## SLC12A2 (Solute carrier family 12 member 2) in Sus scrofa

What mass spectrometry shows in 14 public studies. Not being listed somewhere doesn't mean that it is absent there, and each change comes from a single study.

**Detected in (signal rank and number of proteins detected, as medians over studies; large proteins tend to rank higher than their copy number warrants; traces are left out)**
  anterior pituitary cells [#190 of 6400 (1 study)]
  endometrium [#580 of 5100 (1 study)]
  caudate nucleus [#610 of 5100 (1 study)]
  ileum [#720 of 3300 (1 study)]
  jejunum (Sus scrofa domesticus with Porcine epidemic diarrhea virus) [#460 of 1300 (1 study)]
  cecum [#810 of 3500 (1 study)]
  pancreatic ductal organoids [#1300 of 8300 (1 study)]
  duodenum [#950 of 3500 (1 study)]
  proximal colon [#1100 of 3500 (1 study)]
  distal colon [#1100 of 3200 (1 study)]
  vocal fold [#850 of 1600 (1 study)]
  cerebral cortex [#1500 of 4600 (1 study)]
  jejunum [#840 of 1300 (1 study)]
  fermented sausage (Sus scrofa with Lactococcus lactis) [#1200 of 1900 (1 study)]
  lung [#2200 of 6100 (1 study)]
  stomach pylorus [#1700 of 3000 (1 study)]
  pituitary gland [#2900 of 6400 (1 study)]
  longissimus dorsi muscle [#2600 of 5100 (1 study)]
  jejunum [#2300 of 3500 (1 study)]
  lung [#2600 of 4600 (1 study)]
  right atrium [#3000 of 5200 (1 study)]
  right ventricle [#3300 of 5000 (1 study)]
  left atrium [#3500 of 5200 (1 study)]

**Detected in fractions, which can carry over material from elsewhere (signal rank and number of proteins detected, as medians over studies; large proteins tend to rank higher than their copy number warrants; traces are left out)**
  gastric parietal cells, stimulation-associated vesicles [#130 of 2400 (1 study)]
  gastric parietal cells, tubulovesicles [#180 of 2400 (1 study)]

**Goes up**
  PEDV infection vs uninfected control [jejunum of 7-day-old piglets]: 2.5x (n=7)

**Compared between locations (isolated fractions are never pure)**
  jejunum vs proximal colon [gastrointestinal mucus of adult pig]: 1.4x lower (n=3)